**DNA-crosslinked proteins purified from formaldehyde-treated human RPE1 cells (rows 1–274 of 2197)**

Formaldehyde covalently links proteins to DNA, creating DNA–protein crosslinks that block replication and transcription. Here wild-type hTERT-RPE1 cells (TP53-null) were serum-starved, exposed to a pulse of 1.75 mM formaldehyde and collected immediately. Crosslinked proteins were isolated by purification of x-linked proteins (PxP): cells are embedded in agarose plugs and lysed with detergent, and proteins not attached to DNA are removed by electro-elution.

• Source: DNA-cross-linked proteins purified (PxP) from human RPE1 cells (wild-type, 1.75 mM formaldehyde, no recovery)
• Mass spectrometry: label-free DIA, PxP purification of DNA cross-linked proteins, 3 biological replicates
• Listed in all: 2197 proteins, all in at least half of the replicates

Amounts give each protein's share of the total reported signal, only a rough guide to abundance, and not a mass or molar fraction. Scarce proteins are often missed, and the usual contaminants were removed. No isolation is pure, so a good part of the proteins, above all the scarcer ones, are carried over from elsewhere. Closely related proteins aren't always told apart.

H1-2 [P16403]: 11%, annotated in: nucleus and chromosome; H3-7 [Q5TEC6]: 9.6%, annotated in: nucleus and chromosome; H2BC5 [P58876]: 9.4%, annotated in: nucleus and chromosome; H1-5 [P16401]: 5.3%, annotated in: nucleus and chromosome; H2AZ1/H2AZ2 [P0C0S5]: 3.2%, annotated in: nucleus and chromosome; H2BC11/H2BC21 [P06899]: 3.1%, annotated in: nucleus and chromosome; H2AX [P16104]: 1.7%, annotated in: nucleus and chromosome; H3C15 [Q71DI3]: 1.4%, annotated in: nucleus and chromosome; RPS27A [P62979]: 1.3%, annotated in: cytoplasm and nucleus; MYH9 [P35579]: 1.2%, annotated in: cytoplasm and cytoskeleton; H4C1 [P62805]: 1%, annotated in: nucleus and chromosome.
FLNA [P21333]: 0.95%, annotated in: cytoplasm and cell cortex; LGALS1 [P09382]: 0.91%, annotated in: secreted and extracellular space; MACROH2A1 [O75367]: 0.82%, annotated in: nucleus and chromosome; GYG1 [P46976]: 0.77%, annotated in: cytoplasm and nucleus; HNRNPU [Q00839]: 0.71%, annotated in: nucleus and chromosome; AHNAK [Q09666]: 0.62%, annotated in: nucleus; GAPDH [P04406]: 0.6%, annotated in: cytoplasm and cytosol; ACTB/ACTG1 [P60709]: 0.57%, annotated in: cytoplasm and cytoskeleton; HMGN2 [P05204]: 0.54%, annotated in: nucleus and cytoplasm; HNRNPD [Q14103]: 0.52%, annotated in: nucleus and cytoplasm; VIM [P08670]: 0.52%, annotated in: cytoplasm and cytoskeleton.
NPM1 [P06748]: 0.48%, annotated in: nucleus and nucleolus; EEF1A1/EEF1A1P5 [P68104]: 0.47%, annotated in: cytoplasm and nucleus; FLNC [Q14315]: 0.41%, annotated in: cytoplasm and membrane; ITGB1 [P05556]: 0.41%, annotated in: cell membrane and cell projection; DHX9 [Q08211]: 0.4%, annotated in: nucleus and nucleoplasm; TUBA1C [Q9BQE3]: 0.38%, annotated in: cytoplasm and cytoskeleton; HMGB1 [P09429]: 0.37%, annotated in: nucleus and chromosome; TUBA4A [P68366]: 0.35%, annotated in: cytoplasm and cytoskeleton; DEK [P35659]: 0.34%, annotated in: nucleus; HNRNPL [P14866]: 0.33%, annotated in: nucleus and nucleoplasm; MAP4 [P27816]: 0.33%, annotated in: cytoplasm and cytoskeleton.
HNRNPC [P07910]: 0.32%, annotated in: nucleus; HSP90AB1 [P08238]: 0.31%, annotated in: cytoplasm and melanosome; ACTBL2 [Q562R1]: 0.26%, annotated in: cytoplasm and cytoskeleton; HNRNPA2B1 [P22626]: 0.26%, annotated in: nucleus and nucleoplasm; HNRNPR [O43390]: 0.26%, annotated in: nucleus and microsome; NCL [P19338]: 0.26%, annotated in: nucleus and nucleolus; TOP1 [P11387]: 0.25%, annotated in: nucleus and nucleolus; ANXA2 [P07355]: 0.25%, annotated in: secreted and extracellular space; HNRNPA3 [P51991]: 0.24%, annotated in: nucleus; H1-10 [Q92522]: 0.22%, annotated in: nucleus and chromosome; HMGB2 [P26583]: 0.22%, annotated in: nucleus and chromosome.
HNRNPM [P52272]: 0.21%, annotated in: nucleus and nucleolus; PTBP1 [P26599]: 0.21%, annotated in: nucleus; ILF3 [Q12906]: 0.2%, annotated in: nucleus and nucleolus; CAV2 [P51636]: 0.2%, annotated in: nucleus and cytoplasm; HNRNPK [P61978]: 0.2%, annotated in: cytoplasm and nucleus; TLN1 [Q9Y490]: 0.2%, annotated in: cell projection and ruffle membrane; HP1BP3 [Q5SSJ5]: 0.2%, annotated in: nucleus and chromosome; SAFB2 [Q14151]: 0.19%, annotated in: cytoplasm and nucleus; HNRNPA1 [P09651]: 0.18%, annotated in: nucleus and cytoplasm; DDX5 [P17844]: 0.17%, annotated in: nucleus and nucleolus; ALCAM [Q13740]: 0.17%, annotated in: cell membrane and cell projection.
MAP1B [P46821]: 0.17%, annotated in: cytoplasm and cytoskeleton; RAP1B [P61224]: 0.17%, annotated in: cell membrane and cytoplasm; APEX1 [P27695]: 0.17%, annotated in: nucleus and nucleolus; SFPQ [P23246]: 0.17%, annotated in: nucleus and cytoplasm; BANF1 [O75531]: 0.16%, annotated in: nucleus and chromosome; COL4A2 [P08572]: 0.16%, annotated in: secreted and extracellular space; RPS20 [P60866]: 0.15%, annotated in: cytoplasm; CTSC [P53634]: 0.15%, annotated in: lysosome; DYNC1H1 [Q14204]: 0.14%, annotated in: cytoplasm and cytoskeleton; TXN [P10599]: 0.14%, annotated in: nucleus and cytoplasm; H1-4 [P10412]: 0.14%, annotated in: nucleus and chromosome.
PRSS23 [O95084]: 0.14%, annotated in: secreted; HMGN1 [P05114]: 0.14%, annotated in: nucleus and cytoplasm; SOD1 [P00441]: 0.14%, annotated in: cytoplasm and nucleus; PKM [P14618]: 0.14%, annotated in: cytoplasm and nucleus; TUBB [P07437]: 0.14%, annotated in: cytoplasm and cytoskeleton; RPL4 [P36578]: 0.14%, annotated in: cytoplasm; TKT [P29401]: 0.13%; BRD9 [Q9H8M2]: 0.13%, annotated in: nucleus; HDGF [P51858]: 0.13%, annotated in: nucleus and cytoplasm; PLEC [Q15149]: 0.13%, annotated in: cytoplasm and cytoskeleton; PRDX1 [Q06830]: 0.13%, annotated in: cytoplasm and melanosome.
CD44 [P16070]: 0.12%, annotated in: cell membrane and cell projection; LMNA [P02545]: 0.12%, annotated in: nucleus and nucleoplasm; HSPA8 [P11142]: 0.12%, annotated in: cytoplasm and melanosome; FLNB [O75369]: 0.12%, annotated in: cytoplasm and cell cortex; FBN1 [P35555]: 0.12%, annotated in: secreted and extracellular space; SOD2 [P04179]: 0.12%, annotated in: mitochondrion; HNRNPAB [Q99729]: 0.12%, annotated in: nucleus and cytoplasm; RCC2 [Q9P258]: 0.11%, annotated in: nucleus and nucleolus; PLIN3 [O60664]: 0.11%, annotated in: lipid droplet and endosome membrane; HNRNPCL3/HNRNPCL1/HNRNPCL4 [B7ZW38]: 0.11%, annotated in: nucleus; HNRNPDL [O14979]: 0.11%, annotated in: nucleus and cytoplasm.
EEF2 [P13639]: 0.11%, annotated in: cytoplasm and nucleus; DICER1 [Q9UPY3]: 0.11%, annotated in: cytoplasm and perinuclear region; RPL6 [Q02878]: 0.1%, annotated in: cytoplasm and cytosol; TPM3 [P06753]: 0.1%, annotated in: cytoplasm and cytoskeleton; SUMO2 [P61956]: 0.1%, annotated in: nucleus and pml body; RAN [P62826]: 0.1%, annotated in: nucleus and cytoplasm; SYNCRIP [O60506]: 0.097%, annotated in: cytoplasm and microsome; ACTN4 [O43707]: 0.096%, annotated in: nucleus and cytoplasm; CFL1 [P23528]: 0.096%, annotated in: nucleus and cytoplasm; SHMT2 [P34897]: 0.093%, annotated in: mitochondrion and cytoplasm; PRKDC [P78527]: 0.092%, annotated in: nucleus and nucleolus.
RRBP1 [Q9P2E9]: 0.09%, annotated in: endoplasmic reticulum; NONO [Q15233]: 0.09%, annotated in: nucleus and nucleolus; RPS3 [P23396]: 0.09%, annotated in: cytoplasm and nucleus; SLC25A6 [P12236]: 0.089%, annotated in: mitochondrion and membrane; SRSF11 [Q05519]: 0.085%, annotated in: nucleus; TXNRD1 [Q16881]: 0.084%, annotated in: cytoplasm and nucleus; HMGA1 [P17096]: 0.082%, annotated in: nucleus and chromosome; DST [Q03001]: 0.08%, annotated in: cytoplasm and cytoskeleton; MARCKS [P29966]: 0.08%, annotated in: cell membrane and cytoplasm; RPL11 [P62913]: 0.079%, annotated in: nucleus and nucleolus; RPL24 [P83731]: 0.079%, annotated in: cytoplasm.
RPL17 [P18621]: 0.078%, annotated in: cytoplasm; ITGA3 [P26006]: 0.077%, annotated in: cell membrane and cell projection; RPS23 [P62266]: 0.077%, annotated in: cytoplasm and cytosol; MYL6 [P60660]: 0.077%; MCM4 [P33991]: 0.076%, annotated in: nucleus and chromosome; LAMP1 [P11279]: 0.076%, annotated in: lysosome and endosome membrane; RPL3 [P39023]: 0.076%, annotated in: nucleus and nucleolus; DDX21 [Q9NR30]: 0.075%, annotated in: nucleus and nucleolus; DDX17 [Q92841]: 0.074%, annotated in: nucleus and nucleolus; CNN3 [Q15417]: 0.072%; SSBP1 [Q04837]: 0.072%, annotated in: mitochondrion.
PODXL [O00592]: 0.071%, annotated in: apical cell membrane and cell projection; RPS25 [P62851]: 0.07%, annotated in: cytoplasm; CORO1C [Q9ULV4]: 0.07%, annotated in: cell membrane and cell projection; RPL7 [P18124]: 0.069%, annotated in: cytoplasm; RPL18 [Q07020]: 0.069%, annotated in: cytoplasm and cytosol; XRCC6 [P12956]: 0.069%, annotated in: nucleus and chromosome; RPS3A [P61247]: 0.069%, annotated in: cytoplasm and nucleus; RPL7A [P62424]: 0.069%, annotated in: cytoplasm; CALU [O43852]: 0.068%, annotated in: endoplasmic reticulum and Golgi; RPL38 [P63173]: 0.067%, annotated in: cytoplasm; TRIM28 [Q13263]: 0.066%, annotated in: nucleus.
KHDRBS1 [Q07666]: 0.066%, annotated in: nucleus and cytoplasm; RPL31 [P62899]: 0.066%, annotated in: cytoplasm; RBMX [P38159]: 0.066%, annotated in: nucleus; TALDO1 [P37837]: 0.064%, annotated in: nucleus and cytoplasm; DBN1 [Q16643]: 0.064%, annotated in: cytoplasm and cell projection; HNRNPA0 [Q13151]: 0.063%, annotated in: nucleus; PCBP1 [Q15365]: 0.063%, annotated in: nucleus and cytoplasm; EIF5A [P63241]: 0.062%, annotated in: cytoplasm and nucleus; ANXA1 [P04083]: 0.061%, annotated in: nucleus and cytoplasm; HSP90B1 [P14625]: 0.061%, annotated in: endoplasmic reticulum and sarcoplasmic reticulum lumen; RPS11 [P62280]: 0.061%, annotated in: cytoplasm and nucleus.
TGM2 [P21980]: 0.061%, annotated in: cytoplasm and cytosol; RSL1D1 [O76021]: 0.061%, annotated in: nucleus and nucleolus; RPL23 [P62829]: 0.06%, annotated in: cytoplasm; RANBP2 [P49792]: 0.06%, annotated in: nucleus and nuclear pore complex; FUS [P35637]: 0.06%, annotated in: nucleus; TPM4 [P67936]: 0.059%, annotated in: cytoplasm and cytoskeleton; HNRNPUL1 [Q9BUJ2]: 0.059%, annotated in: nucleus; RPS8 [P62241]: 0.059%, annotated in: cytoplasm and membrane; RPL27A [P46776]: 0.058%, annotated in: cytoplasm; YBX1 [P67809]: 0.056%, annotated in: cytoplasm and nucleus; CLTC [Q00610]: 0.055%, annotated in: cytoplasmic vesicle membrane and membrane.
MAGOH/MAGOHB [P61326]: 0.054%, annotated in: nucleus and cytoplasm; SUMO1 [P63165]: 0.054%, annotated in: nucleus and cytoplasm; NUMA1 [Q14980]: 0.054%, annotated in: nucleus and nucleoplasm; SPTAN1 [Q13813]: 0.053%, annotated in: cytoplasm and cytoskeleton; RPS6 [P62753]: 0.053%, annotated in: cytoplasm and nucleus; GNAI2 [P04899]: 0.053%, annotated in: cytoplasm and cytoskeleton; CAP1 [Q01518]: 0.053%, annotated in: cell membrane; DDX3X [O00571]: 0.053%, annotated in: cell membrane and nucleus; ANXA6 [P08133]: 0.052%, annotated in: cytoplasm and melanosome; KHSRP [Q92945]: 0.052%, annotated in: nucleus and cytoplasm; TNC [P24821]: 0.052%, annotated in: secreted and extracellular space.
MYH10 [P35580]: 0.051%, annotated in: cell projection and lamellipodium; POLR2B [P30876]: 0.05%, annotated in: nucleus; MATR3 [P43243]: 0.05%, annotated in: nucleus; ILF2 [Q12905]: 0.05%, annotated in: nucleus and nucleolus; SPTBN1 [Q01082]: 0.05%, annotated in: cytoplasm and cytoskeleton; ENO1 [P06733]: 0.049%, annotated in: cytoplasm and cell membrane; PAX5 [Q02548]: 0.049%, annotated in: nucleus; RPS12 [P25398]: 0.049%, annotated in: cytoplasm and nucleus; BASP1 [P80723]: 0.048%, annotated in: cell membrane and cell projection; EIF4A3 [P38919]: 0.047%, annotated in: nucleus and cytoplasm; AHNAK2 [Q8IVF2]: 0.047%, annotated in: nucleus.
SRRM2 [Q9UQ35]: 0.047%, annotated in: nucleus; FTH1 [P02794]: 0.046%, annotated in: cytoplasm and lysosome; XRCC5 [P13010]: 0.046%, annotated in: nucleus and nucleolus; MACF1 [Q9UPN3]: 0.046%, annotated in: cytoplasm and cytoskeleton; PSIP1 [O75475]: 0.045%, annotated in: nucleus; EZR [P15311]: 0.045%, annotated in: apical cell membrane and cell projection; RPL35 [P42766]: 0.045%, annotated in: cytoplasm; RPL34 [P49207]: 0.045%, annotated in: cytoplasm and cytosol; CTTN [Q14247]: 0.045%, annotated in: cytoplasm and cytoskeleton; TP53BP1 [Q12888]: 0.045%, annotated in: nucleus and chromosome; CD55 [P08174]: 0.045%, annotated in: cell membrane and secreted.
CAST [P20810]: 0.043%; RPS4X [P62701]: 0.043%, annotated in: cytoplasm and nucleus; RALY [Q9UKM9]: 0.043%, annotated in: nucleus; RPL12 [P30050]: 0.043%, annotated in: cytoplasm; TPM1 [P09493]: 0.043%, annotated in: cytoplasm and cytoskeleton; RPL23A [P62750]: 0.042%, annotated in: cytoplasm and nucleus; PFN1 [P07737]: 0.042%, annotated in: cytoplasm and cytoskeleton; PDIA6 [Q15084]: 0.042%, annotated in: endoplasmic reticulum and cell membrane; RPSA [P08865]: 0.042%, annotated in: cell membrane and cytoplasm; CALM1/CALM2/CALM3 [P0DP23]: 0.041%, annotated in: cytoplasm and cytoskeleton; MKI67 [P46013]: 0.041%, annotated in: chromosome and nucleus.
CNN2 [Q99439]: 0.041%; HSPD1 [P10809]: 0.04%, annotated in: mitochondrion; RAB8A [P61006]: 0.04%, annotated in: cell membrane and Golgi; HNRNPH1 [P31943]: 0.04%, annotated in: nucleus and nucleoplasm; HSPA5 [P11021]: 0.039%, annotated in: endoplasmic reticulum and melanosome; CANX [P27824]: 0.039%, annotated in: endoplasmic reticulum and mitochondrion; PLS3 [P13797]: 0.039%, annotated in: cytoplasm; MYBBP1A [Q9BQG0]: 0.039%, annotated in: cytoplasm and nucleus; RPL5 [P46777]: 0.039%, annotated in: cytoplasm and nucleus; DDX39B [Q13838]: 0.038%, annotated in: nucleus and cytoplasm; ITPR3 [Q14573]: 0.038%, annotated in: endoplasmic reticulum and cytoplasmic vesicle.
TTK [P33981]: 0.038%; KIF4A [O95239]: 0.038%, annotated in: nucleus and cytoplasm; HSP90AA1 [P07900]: 0.038%, annotated in: nucleus and cytoplasm; AKAP12 [Q02952]: 0.038%, annotated in: cytoplasm and cell cortex; ACTN1 [P12814]: 0.038%, annotated in: cytoplasm and cytoskeleton; LRP1 [Q07954]: 0.037%, annotated in: cell membrane and membrane; LRRFIP1 [Q32MZ4]: 0.037%, annotated in: nucleus and cytoplasm; CALD1 [Q05682]: 0.037%, annotated in: cytoplasm and cytoskeleton; IQGAP1 [P46940]: 0.037%, annotated in: cell membrane and nucleus; ZYX [Q15942]: 0.037%, annotated in: cytoplasm and cytoskeleton; FAH [P16930]: 0.037%.
VDAC2 [P45880]: 0.037%, annotated in: mitochondrion and membrane; RPL22 [P35268]: 0.036%, annotated in: cytoplasm; RPL8 [P62917]: 0.036%, annotated in: cytoplasm; CTSD [P07339]: 0.036%, annotated in: lysosome and melanosome; MAP1A [P78559]: 0.036%, annotated in: cytoplasm and cytoskeleton; PSAP [P07602]: 0.036%, annotated in: lysosome and secreted; ELAVL1 [Q15717]: 0.036%, annotated in: cytoplasm and nucleus; CBX5 [P45973]: 0.036%, annotated in: nucleus and chromosome; LASP1 [Q14847]: 0.035%, annotated in: cytoplasm and cell cortex; OAT [P04181]: 0.035%, annotated in: mitochondrion; BAZ1B [Q9UIG0]: 0.034%, annotated in: nucleus.
TPI1 [P60174]: 0.034%, annotated in: cytoplasm; ARGLU1 [Q9NWB6]: 0.034%, annotated in: nucleus and chromosome; PDIA3 [P30101]: 0.033%, annotated in: endoplasmic reticulum and melanosome; EEF1G [P26641]: 0.033%; RPLP2 [P05387]: 0.033%; MSN [P26038]: 0.033%, annotated in: cell membrane and cytoplasm; EBNA1BP2 [Q99848]: 0.033%, annotated in: nucleus and nucleolus; MYOF [Q9NZM1]: 0.033%, annotated in: cell membrane and nucleus; PPIA [P62937]: 0.032%, annotated in: cytoplasm and secreted; RPS14 [P62263]: 0.032%, annotated in: cytoplasm and nucleus; HDLBP [Q00341]: 0.032%, annotated in: cytoplasm and nucleus.
VCL [P18206]: 0.032%, annotated in: cell membrane and cell junction; DLD [P09622]: 0.032%, annotated in: mitochondrion and nucleus; RPS16 [P62249]: 0.031%, annotated in: cytoplasm and nucleus; TOP2B [Q02880]: 0.031%, annotated in: nucleus and nucleolus; LAMP2 [P13473]: 0.031%, annotated in: lysosome and endosome membrane; FUBP1 [Q96AE4]: 0.031%, annotated in: nucleus; MYEF2 [Q9P2K5]: 0.031%, annotated in: nucleus; LDHB [P07195]: 0.031%, annotated in: cytoplasm and mitochondrion; KRT8 [P05787]: 0.031%, annotated in: cytoplasm and nucleus; RBM39 [Q14498]: 0.031%, annotated in: nucleus; PGK1 [P00558]: 0.031%, annotated in: cytoplasm and cytosol.
RTN4 [Q9NQC3]: 0.03%, annotated in: endoplasmic reticulum and cell membrane; AHCY [P23526]: 0.03%, annotated in: cytoplasm and melanosome; EIF4A1 [P60842]: 0.03%, annotated in: cytoplasm and perinuclear region; RBM8A [Q9Y5S9]: 0.03%, annotated in: nucleus and cytoplasm; P4HB [P07237]: 0.03%, annotated in: endoplasmic reticulum and melanosome; CBX3 [Q13185]: 0.03%, annotated in: nucleus; HSPB1 [P04792]: 0.03%, annotated in: cytoplasm and nucleus; FEN1 [P39748]: 0.03%, annotated in: nucleus and nucleolus; ANXA5 [P08758]: 0.03%; PHGDH [O43175]: 0.029%; VCAN [P13611]: 0.029%, annotated in: secreted and extracellular space.
RPS2 [P15880]: 0.029%, annotated in: cytoplasm and nucleus; PCBP2 [Q15366]: 0.029%, annotated in: nucleus and cytoplasm; FBL [P22087]: 0.029%, annotated in: nucleus and nucleolus; SYNE2 [Q8WXH0]: 0.029%, annotated in: nucleus and sarcoplasmic reticulum membrane; RACK1 [P63244]: 0.029%, annotated in: cell membrane and cytoplasm; RPL29 [P47914]: 0.029%, annotated in: cytoplasm; PDCD11 [Q14690]: 0.029%, annotated in: nucleus and nucleolus; SLC2A1 [P11166]: 0.029%, annotated in: cell membrane and melanosome; WIZ [O95785]: 0.029%, annotated in: nucleus; RPL28 [P46779]: 0.029%, annotated in: cytoplasm.

Linker histone H1 variants and core histones lead the list, consistent with chromatin being the main crosslinking target; hnRNPs, HMG proteins and topoisomerase 1 are also present. Several cytoskeletal and cell-surface proteins such as myosin-9, filamin-A, vimentin and integrin beta-1 also rank high; they may be crosslinked material retained in the plug rather than proteins bound directly to DNA.